**SCO2386, PucR family transcriptional regulator, Streptomyces coelicolor**

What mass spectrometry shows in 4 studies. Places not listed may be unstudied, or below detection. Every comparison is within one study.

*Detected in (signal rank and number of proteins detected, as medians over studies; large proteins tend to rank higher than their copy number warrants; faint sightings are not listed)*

- cultured cells | #800 of 2000 (3 studies, 440 to 980)

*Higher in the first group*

- 65 h vs 33 h after inoculation (after vs before phosphate depletion), in mycelium of Streptomyces coelicolor M1152 from batch fermentations: 2.6x (n=3)

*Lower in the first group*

- 41 h vs 29 h after inoculation (after vs before phosphate depletion), in mycelium of Streptomyces coelicolor M145 from batch fermentations: 2.9x (n=3)